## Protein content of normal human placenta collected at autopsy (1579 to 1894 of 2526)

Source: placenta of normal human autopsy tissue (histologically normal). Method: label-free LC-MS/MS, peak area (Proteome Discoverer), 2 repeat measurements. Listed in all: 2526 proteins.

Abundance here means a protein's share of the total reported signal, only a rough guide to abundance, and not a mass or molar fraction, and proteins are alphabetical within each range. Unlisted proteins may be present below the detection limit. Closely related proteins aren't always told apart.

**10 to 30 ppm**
{"Gene": "ABHD14B", "Description": "Putative protein-lysine deacylase ABHD14B"}
{"Gene": "ACIN1", "Description": "Apoptotic chromatin condensation inducer in the nucleus"}
{"Gene": "ACOT1", "Description": "Acyl-coenzyme A thioesterase 1"}
{"Gene": "ACOX1", "Description": "Peroxisomal acyl-coenzyme A oxidase 1"}
{"Gene": "ADAR", "Description": "Double-stranded RNA-specific adenosine deaminase"}
{"Gene": "AKAP12", "Description": "A-kinase anchor protein 12"}
{"Gene": "ALDH16A1", "Description": "Aldehyde dehydrogenase family 16 member A1"}
{"Gene": "ALDH18A1", "Description": "Delta-1-pyrroline-5-carboxylate synthase"}
{"Gene": "ANXA11", "Description": "Annexin A11"}
{"Gene": "API5", "Description": "Apoptosis inhibitor 5"}
{"Gene": "APOB", "Description": "Apolipoprotein B-100"}
{"Gene": "APOC2", "Description": "Apolipoprotein C-II"}
{"Gene": "ARF6", "Description": "ADP-ribosylation factor 6"}
{"Gene": "ARHGAP31", "Description": "Rho GTPase-activating protein 31"}
{"Gene": "ARL1", "Description": "ADP-ribosylation factor-like protein 1"}
{"Gene": "ARPC5L", "Description": "Actin-related protein 2/3 complex subunit 5-like protein"}
{"Gene": "ATAD3A", "Description": "ATPase family AAA domain-containing protein 3A"}
{"Gene": "ATP2B2", "Description": "Plasma membrane calcium-transporting ATPase 2"}
{"Gene": "ATP2B3", "Description": "Plasma membrane calcium-transporting ATPase 3"}
{"Gene": "ATP5IF1", "Description": "ATPase inhibitor, mitochondrial"}
{"Gene": "ATP6V1C1", "Description": "V-type proton ATPase subunit C 1"}
{"Gene": "ATP6V1D", "Description": "V-type proton ATPase subunit D"}
{"Gene": "AUH", "Description": "Methylglutaconyl-CoA hydratase, mitochondrial"}
{"Gene": "B4GALT1", "Description": "Beta-1,4-galactosyltransferase 1"}
{"Gene": "BACC1", "Description": "BPTF-associated chromatin complex component 1"}
{"Gene": "BCLAF1", "Description": "Bcl-2-associated transcription factor 1"}
{"Gene": "BTF3", "Description": "Transcription factor BTF3"}
{"Gene": "C1R", "Description": "Complement C1r subcomponent"}
{"Gene": "C2", "Description": "Complement C2"}
{"Gene": "C4BPA", "Description": "C4b-binding protein alpha chain"}
{"Gene": "CADM3", "Description": "Cell adhesion molecule 3"}
{"Gene": "CAPG", "Description": "Macrophage-capping protein"}
{"Gene": "CCDC47", "Description": "PAT complex subunit CCDC47"}
{"Gene": "CD200", "Description": "OX-2 membrane glycoprotein"}
{"Gene": "CD55", "Description": "Complement decay-accelerating factor"}
{"Gene": "CD99L2", "Description": "CD99 antigen-like protein 2"}
{"Gene": "CEMIP2", "Description": "Cell surface hyaluronidase CEMIP2"}
{"Gene": "CEP131", "Description": "Centrosomal protein of 131 kDa"}
{"Gene": "CFAP74", "Description": "Cilia- and flagella-associated protein 74"}
{"Gene": "CFDP1", "Description": "Craniofacial development protein 1"}
{"Gene": "CFHR1", "Description": "Complement factor H-related protein 1"}
{"Gene": "CHID1", "Description": "Chitinase domain-containing protein 1"}
{"Gene": "CIAO2B", "Description": "Cytosolic iron-sulfur assembly component 2B"}
{"Gene": "CLIP1", "Description": "CAP-Gly domain-containing linker protein 1"}
{"Gene": "CNPY3", "Description": "Protein canopy homolog 3"}
{"Gene": "CNPY4", "Description": "Protein canopy homolog 4"}
{"Gene": "COA6", "Description": "Cytochrome c oxidase assembly factor 6 homolog"}
{"Gene": "COASY", "Description": "Bifunctional coenzyme A synthase"}
{"Gene": "COBLL1", "Description": "Cordon-bleu protein-like 1"}
{"Gene": "COMMD3", "Description": "COMM domain-containing protein 3"}
{"Gene": "COMMD9", "Description": "COMM domain-containing protein 9"}
{"Gene": "CPN2", "Description": "Carboxypeptidase N subunit 2"}
{"Gene": "CPNE1", "Description": "Copine-1"}
{"Gene": "CPSF3", "Description": "Cleavage and polyadenylation specificity factor subunit 3"}
{"Gene": "CRAT", "Description": "Carnitine O-acetyltransferase"}
{"Gene": "CRKL", "Description": "Crk-like protein"}
{"Gene": "CROT", "Description": "Peroxisomal carnitine O-octanoyltransferase"}
{"Gene": "CSNK2A2", "Description": "Casein kinase II subunit alpha'"}
{"Gene": "CSPG4", "Description": "Chondroitin sulfate proteoglycan 4"}
{"Gene": "CTBP2", "Description": "C-terminal-binding protein 2"}
{"Gene": "CUL3", "Description": "Cullin-3"}
{"Gene": "CYFIP2", "Description": "Cytoplasmic FMR1-interacting protein 2"}
{"Gene": "CYRIA", "Description": "CYFIP-related Rac1 interactor A"}
{"Gene": "DBT", "Description": "Lipoamide acyltransferase component of branched-chain alpha-keto acid dehydrogenase complex, mitochondrial"}
{"Gene": "DCTN1", "Description": "Dynactin subunit 1"}
{"Gene": "DCTN4", "Description": "Dynactin subunit 4"}
{"Gene": "DCUN1D1", "Description": "DCN1-like protein 1"}
{"Gene": "DERA", "Description": "Deoxyribose-phosphate aldolase"}
{"Gene": "DGLUCY", "Description": "D-glutamate cyclase, mitochondrial"}
{"Gene": "DHRS2", "Description": "Dehydrogenase/reductase SDR family member 2, mitochondrial"}
{"Gene": "DHX15", "Description": "ATP-dependent RNA helicase DHX15"}
{"Gene": "DNAH6", "Description": "Dynein axonemal heavy chain 6"}
{"Gene": "DNAJA1", "Description": "DnaJ homolog subfamily A member 1"}
{"Gene": "DPP7", "Description": "Dipeptidyl peptidase 2"}
{"Gene": "DSG2", "Description": "Desmoglein-2"}
{"Gene": "DYSF", "Description": "Dysferlin"}
{"Gene": "ECHDC3", "Description": "Enoyl-CoA hydratase domain-containing protein 3, mitochondrial"}
{"Gene": "EEA1", "Description": "Early endosome antigen 1"}
{"Gene": "EFHD2", "Description": "EF-hand domain-containing protein D2"}
{"Gene": "EIF2A", "Description": "Eukaryotic translation initiation factor 2A"}
{"Gene": "EIF2B1", "Description": "Translation initiation factor eIF2B subunit alpha"}
{"Gene": "EIF3B", "Description": "Eukaryotic translation initiation factor 3 subunit B"}
{"Gene": "EIF6", "Description": "Eukaryotic translation initiation factor 6"}
{"Gene": "ELANE", "Description": "Neutrophil elastase"}
{"Gene": "ELOC", "Description": "Elongin-C"}
{"Gene": "EML1", "Description": "Echinoderm microtubule-associated protein-like 1"}
{"Gene": "ENTPD1", "Description": "Ectonucleoside triphosphate diphosphohydrolase 1"}
{"Gene": "EPB41", "Description": "Protein 4.1"}
{"Gene": "EPB41L3", "Description": "Band 4.1-like protein 3"}
{"Gene": "EPN2", "Description": "Epsin-2"}
{"Gene": "EPPK1", "Description": "Epiplakin"}
{"Gene": "EPS15L1", "Description": "Epidermal growth factor receptor substrate 15-like 1"}
{"Gene": "ERGIC1", "Description": "Endoplasmic reticulum-Golgi intermediate compartment protein 1"}
{"Gene": "ERH", "Description": "Enhancer of rudimentary homolog"}
{"Gene": "EXOC3", "Description": "Exocyst complex component 3"}
{"Gene": "F12", "Description": "Coagulation factor XII"}
{"Gene": "FARSA", "Description": "Phenylalanine--tRNA ligase alpha subunit"}
{"Gene": "FARSB", "Description": "Phenylalanine--tRNA ligase beta subunit"}
{"Gene": "FBLIM1", "Description": "Filamin-binding LIM protein 1"}
{"Gene": "FIS1", "Description": "Mitochondrial fission 1 protein"}
{"Gene": "FKBP1A", "Description": "Peptidyl-prolyl cis-trans isomerase FKBP1A"}
{"Gene": "FKBP3", "Description": "Peptidyl-prolyl cis-trans isomerase FKBP3"}
{"Gene": "FMC1", "Description": "Protein FMC1 homolog"}
{"Gene": "FUNDC2", "Description": "FUN14 domain-containing protein 2"}
{"Gene": "GDA", "Description": "Guanine deaminase"}
{"Gene": "GDPD1", "Description": "Lysophospholipase D GDPD1"}
{"Gene": "GFPT1", "Description": "Glutamine--fructose-6-phosphate aminotransferase [isomerizing] 1"}
{"Gene": "GGCT", "Description": "Gamma-glutamylcyclotransferase"}
{"Gene": "GLB1", "Description": "Beta-galactosidase"}
{"Gene": "GMPR2", "Description": "GMP reductase 2"}
{"Gene": "GPS1", "Description": "COP9 signalosome complex subunit 1"}
{"Gene": "GRPEL1", "Description": "GrpE protein homolog 1, mitochondrial"}
{"Gene": "GSPT1", "Description": "Eukaryotic peptide chain release factor GTP-binding subunit ERF3A"}
{"Gene": "GTF2B", "Description": "Transcription initiation factor IIB"}
{"Gene": "GUCY1B1", "Description": "Guanylate cyclase soluble subunit beta-1"}
{"Gene": "GXYLT1", "Description": "Glucoside xylosyltransferase 1"}
{"Gene": "HAAO", "Description": "3-hydroxyanthranilate 3,4-dioxygenase"}
{"Gene": "HBQ1", "Description": "Hemoglobin subunit theta-1"}
{"Gene": "HLA-B", "Description": "HLA class I histocompatibility antigen, B alpha chain"}
{"Gene": "HMOX2", "Description": "Heme oxygenase 2"}
{"Gene": "HOPX", "Description": "Homeodomain-only protein"}
{"Gene": "HPCA", "Description": "Neuron-specific calcium-binding protein hippocalcin"}
{"Gene": "HTRA1", "Description": "Serine protease HTRA1"}
{"Gene": "IDI1", "Description": "Isopentenyl-diphosphate Delta-isomerase 1"}
{"Gene": "IGKV1-12", "Description": "Immunoglobulin kappa variable 1-12"}
{"Gene": "IGKV1-6", "Description": "Immunoglobulin kappa variable 1-6"}
{"Gene": "IGKV1D-39", "Description": "Immunoglobulin kappa variable 1D-39"}
{"Gene": "ILK", "Description": "Scaffold protein ILK"}
{"Gene": "IMMT", "Description": "MICOS complex subunit MIC60"}
{"Gene": "IMPDH2", "Description": "Inosine-5'-monophosphate dehydrogenase 2"}
{"Gene": "INPP5F", "Description": "Phosphatidylinositide phosphatase SAC2"}
{"Gene": "ITGA6", "Description": "Integrin alpha-6"}
{"Gene": "ITGAV", "Description": "Integrin alpha-V"}
{"Gene": "ITGB3", "Description": "Integrin beta-3"}
{"Gene": "ITGB4", "Description": "Integrin beta-4"}
{"Gene": "KANK3", "Description": "KN motif and ankyrin repeat domain-containing protein 3"}
{"Gene": "KDSR", "Description": "3-ketodihydrosphingosine reductase"}
{"Gene": "KPNA4", "Description": "Importin subunit alpha-3"}
{"Gene": "LAMTOR1", "Description": "Ragulator complex protein LAMTOR1"}
{"Gene": "LBP", "Description": "Lipopolysaccharide-binding protein"}
{"Gene": "LETM1", "Description": "Mitochondrial proton/calcium exchanger protein"}
{"Gene": "LIMS2", "Description": "LIM and senescent cell antigen-like-containing domain protein 2"}
{"Gene": "LIN7A", "Description": "Protein lin-7 homolog A"}
{"Gene": "LMCD1", "Description": "LIM and cysteine-rich domains protein 1"}
{"Gene": "LPL", "Description": "Lipoprotein lipase"}
{"Gene": "LTBP2", "Description": "Latent-transforming growth factor beta-binding protein 2"}
{"Gene": "LUC7L", "Description": "Putative RNA-binding protein Luc7-like 1"}
{"Gene": "LYPLAL1", "Description": "Lysophospholipase-like protein 1"}
{"Gene": "LYVE1", "Description": "Lymphatic vessel endothelial hyaluronic acid receptor 1"}
{"Gene": "MAN1A2", "Description": "Mannosyl-oligosaccharide 1,2-alpha-mannosidase IB"}
{"Gene": "MAN1C1", "Description": "Mannosyl-oligosaccharide 1,2-alpha-mannosidase IC"}
{"Gene": "MAP1S", "Description": "Microtubule-associated protein 1S"}
{"Gene": "MEAK7", "Description": "MTOR-associated protein MEAK7"}
{"Gene": "MME", "Description": "Neprilysin"}
{"Gene": "MMRN2", "Description": "Multimerin-2"}
{"Gene": "MOV10", "Description": "Helicase MOV-10"}
{"Gene": "MPDU1", "Description": "Mannose-P-dolichol utilization defect 1 protein"}
{"Gene": "MPP1", "Description": "55 kDa erythrocyte membrane protein"}
{"Gene": "MRC1", "Description": "Macrophage mannose receptor 1"}
{"Gene": "MRPL12", "Description": "Large ribosomal subunit protein bL12m"}
{"Gene": "MTHFD1", "Description": "C-1-tetrahydrofolate synthase, cytoplasmic"}
{"Gene": "MVP", "Description": "Major vault protein"}
{"Gene": "MX1", "Description": "Interferon-induced GTP-binding protein Mx1"}
{"Gene": "MX2", "Description": "Interferon-induced GTP-binding protein Mx2"}
{"Gene": "MXRA7", "Description": "Matrix-remodeling-associated protein 7"}
{"Gene": "MYO1A", "Description": "Unconventional myosin-Ia"}
{"Gene": "MYO1B", "Description": "Unconventional myosin-Ib"}
{"Gene": "MYOF", "Description": "Myoferlin"}
{"Gene": "MYPN", "Description": "Myopalladin"}
{"Gene": "NAPB", "Description": "Beta-soluble NSF attachment protein"}
{"Gene": "NAXD", "Description": "ATP-dependent (S)-NAD(P)H-hydrate dehydratase"}
{"Gene": "NAXE", "Description": "NAD(P)H-hydrate epimerase"}
{"Gene": "NDUFAB1", "Description": "Acyl carrier protein, mitochondrial"}
{"Gene": "NDUFS3", "Description": "NADH dehydrogenase [ubiquinone] iron-sulfur protein 3, mitochondrial"}
{"Gene": "NECTIN2", "Description": "Nectin-2"}
{"Gene": "NELFB", "Description": "Negative elongation factor B"}
{"Gene": "NHLRC2", "Description": "NHL repeat-containing protein 2"}
{"Gene": "NIF3L1", "Description": "NIF3-like protein 1"}
{"Gene": "NOMO1", "Description": "BOS complex subunit NOMO1"}
{"Gene": "NOMO2", "Description": "BOS complex subunit NOMO2"}
{"Gene": "NPLOC4", "Description": "Nuclear protein localization protein 4 homolog"}
{"Gene": "NPTN", "Description": "Neuroplastin"}
{"Gene": "NRBP1", "Description": "Nuclear receptor-binding protein"}
{"Gene": "NSDHL", "Description": "Sterol-4-alpha-carboxylate 3-dehydrogenase, decarboxylating"}
{"Gene": "NT5DC3", "Description": "5'-nucleotidase domain-containing protein 3"}
{"Gene": "NUDT19", "Description": "Acyl-coenzyme A diphosphatase NUDT19"}
{"Gene": "NUDT9", "Description": "ADP-ribose pyrophosphatase, mitochondrial"}
{"Gene": "NUP35", "Description": "Nucleoporin NUP35"}
{"Gene": "NUP43", "Description": "Nucleoporin Nup43"}
{"Gene": "ORC2", "Description": "Origin recognition complex subunit 2"}
{"Gene": "OS9", "Description": "Protein OS-9"}
{"Gene": "OSBP", "Description": "Oxysterol-binding protein 1"}
{"Gene": "P4HA1", "Description": "Prolyl 4-hydroxylase subunit alpha-1"}
{"Gene": "PAK2", "Description": "Serine/threonine-protein kinase PAK 2"}
{"Gene": "PALLD", "Description": "Palladin"}
{"Gene": "PAPPA2", "Description": "Pappalysin-2"}
{"Gene": "PARVB", "Description": "Beta-parvin"}
{"Gene": "PC", "Description": "Pyruvate carboxylase, mitochondrial"}
{"Gene": "PCDH1", "Description": "Protocadherin-1"}
{"Gene": "PDP1", "Description": "[Pyruvate dehydrogenase [acetyl-transferring]]-phosphatase 1, mitochondrial"}
{"Gene": "PELP1", "Description": "Proline-, glutamic acid- and leucine-rich protein 1"}
{"Gene": "PGM3", "Description": "Phosphoacetylglucosamine mutase"}
{"Gene": "PHB2", "Description": "Prohibitin-2"}
{"Gene": "PKP3", "Description": "Plakophilin-3"}
{"Gene": "PLD3", "Description": "5'-3' exonuclease PLD3"}
{"Gene": "PLOD1", "Description": "Procollagen-lysine,2-oxoglutarate 5-dioxygenase 1"}
{"Gene": "PLOD2", "Description": "Procollagen-lysine,2-oxoglutarate 5-dioxygenase 2"}
{"Gene": "PLPBP", "Description": "Pyridoxal phosphate homeostasis protein"}
{"Gene": "PLTP", "Description": "Phospholipid transfer protein"}
{"Gene": "PMPCB", "Description": "Mitochondrial-processing peptidase subunit beta"}
{"Gene": "PPCS", "Description": "Phosphopantothenate--cysteine ligase"}
{"Gene": "PPP1R12A", "Description": "Protein phosphatase 1 regulatory subunit 12A"}
{"Gene": "PPP1R14A", "Description": "Protein phosphatase 1 regulatory subunit 14A"}
{"Gene": "PPP2R2A", "Description": "Serine/threonine-protein phosphatase 2A 55 kDa regulatory subunit B alpha isoform"}
{"Gene": "PPP2R5A", "Description": "Serine/threonine-protein phosphatase 2A 56 kDa regulatory subunit alpha isoform"}
{"Gene": "PPP2R5E", "Description": "Serine/threonine-protein phosphatase 2A 56 kDa regulatory subunit epsilon isoform"}
{"Gene": "PPP4C", "Description": "Serine/threonine-protein phosphatase 4 catalytic subunit"}
{"Gene": "PPT1", "Description": "Palmitoyl-protein thioesterase 1"}
{"Gene": "PRKACA", "Description": "cAMP-dependent protein kinase catalytic subunit alpha"}
{"Gene": "PRKACB", "Description": "cAMP-dependent protein kinase catalytic subunit beta"}
{"Gene": "PRKG1", "Description": "cGMP-dependent protein kinase 1"}
{"Gene": "PRPF8", "Description": "Pre-mRNA-processing-splicing factor 8"}
{"Gene": "PRRC1", "Description": "Protein PRRC1"}
{"Gene": "PRSS8", "Description": "Prostasin"}
{"Gene": "PSMD10", "Description": "26S proteasome non-ATPase regulatory subunit 10"}
{"Gene": "PSMD12", "Description": "26S proteasome non-ATPase regulatory subunit 12"}
{"Gene": "PSMD13", "Description": "26S proteasome non-ATPase regulatory subunit 13"}
{"Gene": "PTGR1", "Description": "Prostaglandin reductase 1"}
{"Gene": "PTPN1", "Description": "Tyrosine-protein phosphatase non-receptor type 1"}
{"Gene": "PTRHD1", "Description": "Putative peptidyl-tRNA hydrolase PTRHD1"}
{"Gene": "PUF60", "Description": "Poly(U)-binding-splicing factor PUF60"}
{"Gene": "QARS1", "Description": "Glutamine--tRNA ligase"}
{"Gene": "RAB18", "Description": "Ras-related protein Rab-18"}
{"Gene": "RAB31", "Description": "Ras-related protein Rab-31"}
{"Gene": "RAB6D", "Description": "Ras-related protein Rab-6D"}
{"Gene": "RAE1", "Description": "mRNA export factor RAE1"}
{"Gene": "RALA", "Description": "Ras-related protein Ral-A"}
{"Gene": "RBFOX1", "Description": "RNA binding protein fox-1 homolog 1"}
{"Gene": "RBFOX3", "Description": "RNA binding protein fox-1 homolog 3"}
{"Gene": "RCN2", "Description": "Reticulocalbin-2"}
{"Gene": "RECQL", "Description": "ATP-dependent DNA helicase Q1"}
{"Gene": "RFTN1", "Description": "Raftlin"}
{"Gene": "RNMT", "Description": "mRNA cap guanine-N(7) methyltransferase"}
{"Gene": "RP2", "Description": "Protein XRP2"}
{"Gene": "RPA1", "Description": "Replication protein A 70 kDa DNA-binding subunit"}
{"Gene": "RPL18A", "Description": "Large ribosomal subunit protein eL20"}
{"Gene": "RPL32", "Description": "Large ribosomal subunit protein eL32"}
{"Gene": "RPL3L", "Description": "Ribosomal protein uL3-like"}
{"Gene": "RPS26", "Description": "Small ribosomal subunit protein eS26"}
{"Gene": "RRAGA", "Description": "Ras-related GTP-binding protein A"}
{"Gene": "RTCA", "Description": "RNA 3'-terminal phosphate cyclase"}
{"Gene": "SACM1L", "Description": "Phosphatidylinositol-3-phosphatase SAC1"}
{"Gene": "SCIN", "Description": "Scinderin"}
{"Gene": "SCRN2", "Description": "Secernin-2"}
{"Gene": "SEC11A", "Description": "Signal peptidase complex catalytic subunit SEC11A"}
{"Gene": "SEH1L", "Description": "Nucleoporin SEH1"}
{"Gene": "SEPHS1", "Description": "Selenide, water dikinase 1"}
{"Gene": "SERPIND1", "Description": "Heparin cofactor 2"}
{"Gene": "SH3GLB2", "Description": "Endophilin-B2"}
{"Gene": "SH3PXD2A", "Description": "SH3 and PX domain-containing protein 2A"}
{"Gene": "SLC25A11", "Description": "Mitochondrial 2-oxoglutarate/malate carrier protein"}
{"Gene": "SLC43A2", "Description": "Large neutral amino acids transporter small subunit 4"}
{"Gene": "SMARCC1", "Description": "SWI/SNF complex subunit SMARCC1"}
{"Gene": "SMARCC2", "Description": "SWI/SNF complex subunit SMARCC2"}
{"Gene": "SNRNP70", "Description": "U1 small nuclear ribonucleoprotein 70 kDa"}
{"Gene": "SNX12", "Description": "Sorting nexin-12"}
{"Gene": "SNX9", "Description": "Sorting nexin-9"}
{"Gene": "SORT1", "Description": "Sortilin"}
{"Gene": "SPAG9", "Description": "C-Jun-amino-terminal kinase-interacting protein 4"}
{"Gene": "SPCS2", "Description": "Signal peptidase complex subunit 2"}
{"Gene": "SPRYD4", "Description": "SPRY domain-containing protein 4"}
{"Gene": "SPTLC1", "Description": "Serine palmitoyltransferase 1"}
{"Gene": "SPTLC3", "Description": "Serine palmitoyltransferase 3"}
{"Gene": "SRP14", "Description": "Signal recognition particle 14 kDa protein"}
{"Gene": "SRP9", "Description": "Signal recognition particle 9 kDa protein"}
{"Gene": "SRPRB", "Description": "Signal recognition particle receptor subunit beta"}
{"Gene": "SSBP1", "Description": "Single-stranded DNA-binding protein, mitochondrial"}
{"Gene": "SSR1", "Description": "Translocon-associated protein subunit alpha"}
{"Gene": "SSRP1", "Description": "FACT complex subunit SSRP1"}
{"Gene": "ST3GAL4", "Description": "CMP-N-acetylneuraminate-beta-galactosamide-alpha-2,3-sialyltransferase 4"}
{"Gene": "STAT1", "Description": "Signal transducer and activator of transcription 1-alpha/beta"}
{"Gene": "STAT5B", "Description": "Signal transducer and activator of transcription 5B"}
{"Gene": "STK24", "Description": "Serine/threonine-protein kinase 24"}
{"Gene": "STK25", "Description": "Serine/threonine-protein kinase 25"}
{"Gene": "STK26", "Description": "Serine/threonine-protein kinase 26"}
{"Gene": "STXBP3", "Description": "Syntaxin-binding protein 3"}
{"Gene": "SUMF1", "Description": "Formylglycine-generating enzyme"}
{"Gene": "SURF4", "Description": "Surfeit locus protein 4"}
{"Gene": "TAPBP", "Description": "Tapasin"}
{"Gene": "TBCB", "Description": "Tubulin-folding cofactor B"}
{"Gene": "TBL2", "Description": "Transducin beta-like protein 2"}
{"Gene": "TFG", "Description": "Protein TFG"}
{"Gene": "THUMPD1", "Description": "THUMP domain-containing protein 1"}
{"Gene": "TIGAR", "Description": "Fructose-2,6-bisphosphatase TIGAR"}
{"Gene": "TJP1", "Description": "Tight junction protein 1"}
{"Gene": "TMED7", "Description": "Transmembrane emp24 domain-containing protein 7"}
{"Gene": "TMEM214", "Description": "Transmembrane protein 214"}
{"Gene": "TMSB10", "Description": "Thymosin beta-10"}
{"Gene": "TOR1AIP1", "Description": "Torsin-1A-interacting protein 1"}
{"Gene": "TRAPPC8", "Description": "Trafficking protein particle complex subunit 8"}
{"Gene": "TRIM21", "Description": "E3 ubiquitin-protein ligase TRIM21"}
{"Gene": "TTLL12", "Description": "Tubulin--tyrosine ligase-like protein 12"}
{"Gene": "UBE2H", "Description": "Ubiquitin-conjugating enzyme E2 H"}
{"Gene": "UBQLN2", "Description": "Ubiquilin-2"}
{"Gene": "UBTF", "Description": "Nucleolar transcription factor 1"}
{"Gene": "UBXN6", "Description": "UBX domain-containing protein 6"}
{"Gene": "UFC1", "Description": "Ubiquitin-fold modifier-conjugating enzyme 1"}
{"Gene": "UFD1", "Description": "Ubiquitin recognition factor in ER-associated degradation protein 1"}
{"Gene": "UQCRB", "Description": "Cytochrome b-c1 complex subunit 7"}
{"Gene": "UQCRQ", "Description": "Cytochrome b-c1 complex subunit 8"}
{"Gene": "USP39", "Description": "Ubiquitin carboxyl-terminal hydrolase 39"}
{"Gene": "VARS1", "Description": "Valine--tRNA ligase"}
{"Gene": "WASHC2A", "Description": "WASH complex subunit 2A"}
{"Gene": "WASHC2C", "Description": "WASH complex subunit 2C"}
{"Gene": "WDFY1", "Description": "WD repeat and FYVE domain-containing protein 1"}
{"Gene": "YARS1", "Description": "Tyrosine--tRNA ligase, cytoplasmic"}